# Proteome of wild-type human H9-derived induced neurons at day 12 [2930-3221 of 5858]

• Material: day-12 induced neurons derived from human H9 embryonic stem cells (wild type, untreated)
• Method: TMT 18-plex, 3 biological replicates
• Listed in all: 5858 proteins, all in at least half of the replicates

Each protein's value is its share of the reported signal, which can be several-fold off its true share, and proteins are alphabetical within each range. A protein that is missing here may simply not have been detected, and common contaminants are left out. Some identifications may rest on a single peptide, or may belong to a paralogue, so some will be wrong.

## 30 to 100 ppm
• AARS2
• AATF
• ABL2
• ACBD6
• ACSS2
• ACTR10
• ADD3
• ADISSP
• AKAP17A
• AMPD2
• ANAPC1
• ANKRD11
• ANP32A
• APAF1
• APC
• ARFGAP2
• ARID4A
• ARIH1
• ARIH2
• ARL2BP
• ARL8A
• ARVCF
• ATAD2
• ATP11B
• ATP1B3
• BAZ1A
• BCAR1
• BCCIP
• BOLA2
• BRD3
• BRMS1L
• BYSL
• CALCOCO1
• CAMK4
• CAMSAP2
• CCDC124
• CCDC149
• CCM2
• CDH6
• CDV3
• CELSR3
• CERT1
• CHMP5
• CLNS1A
• CNOT2
• CNOT8
• COA3
• COG2
• COMMD6
• COPS6
• COPS7B
• COQ9
• CSNK1E
• CSTF2
• CTBP1
• CWF19L2
• CYHR1
• DAZAP1
• DCLK2
• DCP1A
• DCTN6
• DDX20
• DDX50
• DDX56
• DENND10
• DEPDC5
• DHX38
• DIP2C
• DMXL1
• DNAJA3
• DNAJC16
• DNAJC6
• DOCK1
• DPF1
• DRAP1
• DTX3
• DUT
• EIF1
• EIF2S2
• ELOB
• EP300
• EPPK1
• EXD2
• F8A1
• FADS2
• FAHD2A
• FASTKD5
• FIS1
• FKBP15
• FNBP1
• FRYL
• GABBR1
• GAN
• GCC2
• GDPD1
• GNA11
• GNAQ
• GOLGA7
• GOLM2
• GREB1
• GRPEL1
• GTF3C3
• HEATR6
• HEMK2
• HID1
• HSD17B8
• HYCC1
• IRF3
• ISOC1
• JUND
• KATNAL1
• KBTBD11
• KBTBD2
• KDM5A
• KDM6A
• KIAA0319L
• KIAA1191
• KIAA1671
• KIDINS220
• KIF4A
• KMT2D
• KYAT1
• LAMC1
• LARP4
• LIMS1
• LRFN1
• MALT1
• MAN1B1
• MAP4K5
• MBD2
• MCM3AP
• MCU
• MEST
• METTL16
• MICU2
• MIX23
• MKI67
• MLH1
• MMAA
• MMS19
• MOCS2
• MPHOSPH8
• MRPL38
• MRPL4
• MRPS14
• MTHFR
• MTR
• MTUS2
• MYO1C
• MYO1E
• NAA35
• NADK2
• NDC1
• NDUFB7
• NDUFB9
• NDUFS7
• NMNAT1
• NOL10
• NOP53
• NSD1
• NSUN5
• NUB1
• NUDCD3
• NUDT15
• NUP107
• NUP153
• NUP210
• NUTF2
• OCRL
• PALLD
• PARVA
• PCDHB11
• PDE12
• PFDN2
• PHF20L1
• PIGT
• PLCL1
• PLPPR3
• PNPO
• POGLUT3
• POLR1E
• POLR2C
• POLR3A
• POMK
• POU3F1
• PPP2R5C
• PQBP1
• PRAF2
• PRKAR2B
• PRMT5
• PRMT9
• PRPSAP1
• PRR3
• PSMB6
• PSMG1
• PSPH
• PTPRG
• PTRHD1
• QKI
• RAB23
• RAB3C
• RABL6
• RALA
• RANBP6
• RAP1A
• RAPGEF6
• RASA2
• RBM28
• RBM34
• RCOR3
• RDH14
• REEP5
• REXO1
• RFC2
• RFC3
• RING1
• RNF25
• RNF31
• ROR1
• RPA2
• RPS15
• RPS18
• RRP9
• SALL1
• SAMD4B
• SBF1
• SCAMP3
• SCRN3
• SERPINB6
• SETMAR
• SETX
• SIPA1L2
• SLC25A22
• SLC25A36
• SLC27A4
• SMAP1
• SMCR8
• SMN1
• SMPD3
• SNRNP40
• SNRPD3
• SNX18
• SOD1
• SPATS2L
• SPIN1
• SSR1
• STK38L
• SUN1
• SYP
• TBC1D13
• TBC1D23
• TBL3
• TCEAL5
• TCF4
• TENM4
• TGFBR1
• THOC3
• TIGD1
• TIMM10
• TMX2
• TOM1
• TOMM20
• TRIM32
• TRIP13
• TSSC4
• TTLL12
• TWF1
• U2AF1
• UBA3
• UBASH3B
• UBE2G1
• UBE2K
• UBLCP1
• UCHL3
• UHRF1
• UQCRC1
• USP34
• UTRN
• VAT1L
• VPS37C
• VPS4A
• WDR45B
• WDR75
• XPC
• XPO4
• XXYLT1
• YEATS4
• ZBTB40
• ZCCHC3
• ZMPSTE24
• ZNF598
• ZNF609